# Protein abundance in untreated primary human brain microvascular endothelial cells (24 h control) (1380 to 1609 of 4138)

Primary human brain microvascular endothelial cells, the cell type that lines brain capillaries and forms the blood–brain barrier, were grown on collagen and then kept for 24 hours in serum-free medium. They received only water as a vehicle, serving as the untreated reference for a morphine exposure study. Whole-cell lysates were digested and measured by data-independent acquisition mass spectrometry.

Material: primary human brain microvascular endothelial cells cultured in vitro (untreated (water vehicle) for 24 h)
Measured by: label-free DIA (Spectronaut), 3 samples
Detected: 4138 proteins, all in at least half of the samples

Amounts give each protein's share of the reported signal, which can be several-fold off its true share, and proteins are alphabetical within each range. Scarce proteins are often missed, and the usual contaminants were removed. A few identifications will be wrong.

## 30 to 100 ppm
AAMDC
ABHD14B
ACAD9
ACBD3
ACP2
ACTL6A
ADAM10
ADK
ADSL
AGRN
AKR7A2
ALDH1A1
ALDH6A1
AMPD2
ANKFY1
AP3M1
AP3S1
ARL1
ASCC3
ATP5MF
BOP1
BPNT1
BYSL
CAMK2D
CAPG
CARM1
CCDC124
CD109
CD9
CDC42BPB
CHCHD3
CHORDC1
CLINT1
CLIP2
CLU
COASY
COPS8
CORO7
CPD
CPNE2
CPSF1
CSNK2B
CSTF1
CSTF2
CTBP2
CTSC
CUL1
CYB5B
DBI
DCTN3
DCTN4
DCXR
DIABLO
DIS3
DNAJC13
DNAJC7
DNAJC8
DNASE2
DPM1
DYNLRB1
ECH1
ECI2
EIF2AK2
EPHB4
EPS15L1
ERGIC1
ERH
EXOC7
FAF2
FHL3
FHOD1
FIS1
FKBP5
FNDC3A
FTL
GAA
GBF1
GCLM
GEMIN5
GLB1
GLRX
GMPPA
GNL1
GNPDA1
GORASP2
GPAA1
GPX4
GRWD1
GSPT1
GSPT2
GSTM3
H6PD
HCLS1
HDAC1
HGS
HM13
HMOX2
HOMER3
HPRT1
INF2
IRGQ
ITGA3
KLC4
KPNA3
LAMTOR1
LOXL2
LPP
LRPAP1
LRRFIP1
LSM6
LSM7
MAGOH/MAGOHB
MAP1S
MGST1
MOV10
MRPL22
MRPS23
MTDH
MTMR9
MTREX
MYADM
NAA50
NAE1
NAT10
NAXE
NDUFA10
NDUFA13
NDUFA5
NDUFA8
NDUFB4
NDUFV2
NIT2
NLN
NRP1
NUP133
NUP153
NUP160
NUP88
NXN
OCIAD2
OXSR1
P3H3
PABPN1
PARVA
PDS5A
PES1
PEX11B
PFDN2
PFKM
PGP
PICALM
PIR
PLCG1
PLS1
PMM2
POLR2A
PPFIBP1
PPM1G
PPP1CB
PPP4R1
PPP6C
PPT1
PRPF4
PSMB3
PSME2
PSPC1
PTGR1
PTK2
PTPN11
PTPN23
RABGGTA
RABL3
RAD23A
RAD50
RANBP3
RBM12
RBM25
RPA1
RRAS2
RRP12
SAMM50
SAP18
SART1
SCAMP3
SCRIB
SEC24D
SF1
SF3A3
SF3B6
SH3PXD2B
SIPA1
SLC25A1
SLC25A6
SMAD1
SMC3
SMU1
SNRNP40
SNRPB2
SPART
SPCS2
SRP72
SRPRA
SVIL
SYNM
SYNPO
SYPL1
TCOF1
TIGAR
TIPRL
TM9SF4
TMTC3
TOMM34
TP53RK
TRAPPC3
TSPO
TTC1
UAP1L1
UBA3
UBE2Z
UCHL3
UCHL5
UQCRH
VAMP3
VAPB
WDR18
WFS1
XRN2
YTHDF3
ZNF207
ZRANB2